== Rattus norvegicus Guanine nucleotide-binding protein subunit alpha-12 (Gna12) ==

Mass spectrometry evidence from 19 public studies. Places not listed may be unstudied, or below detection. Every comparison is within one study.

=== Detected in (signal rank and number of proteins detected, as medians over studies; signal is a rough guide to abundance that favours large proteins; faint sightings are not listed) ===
- lateral septum — #1400 of 3800 (1 study)
- heart — #2000 of 6500 (2 studies, 540 to 3600)
- spinal cord — #2200 of 5500 (4 studies, 1800 to 4000)
- glomerulus — #2800 of 6200 (1 study)
- brain — #2900 of 5700 (2 studies, 2200 to 3700)
- kidney — #3900 of 7600 (2 studies, 3300 to 4500)
- hippocampus — #4300 of 8500 (2 studies, 3600 to 4900)
- nucleus accumbens — #3600 of 5900 (2 studies, 3100 to 4100)
- INS-1E cells — #5000 of 10000 (1 study)
- cerebellum molecular layer — #3600 of 5100 (1 study)
- left ventricle — #3700 of 5400 (1 study)
- kidney tubules — #4100 of 5900 (1 study)
- neurointermediate lobe of pituitary — #4700 of 6800 (1 study)

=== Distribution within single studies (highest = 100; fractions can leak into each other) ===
- fractions of INS-1E cells: membranes 100, whole 45, nucleus 26

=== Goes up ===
- hippocampus of adult rats | pharmacoresistant epilepsy vs naive control | 1.7-fold (n=3)

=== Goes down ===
- membrane-enriched fraction of rat L6 myoblast cell line differentiated into myotubes | 3 days of differentiation vs undifferentiated myoblasts | 1.4-fold (n=3)
- membrane-enriched fraction of rat L6 myoblast cell line differentiated into myotubes | 7-day myotubes vs undifferentiated myoblasts | 1.5-fold (n=3)

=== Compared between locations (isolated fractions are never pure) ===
- Rattus norvegicus INS-1E cells | membrane fraction vs total lysate | 1.7-fold higher (n=3)
- Rattus norvegicus INS-1E cells | nucleus vs total lysate | 1.9-fold lower (n=3)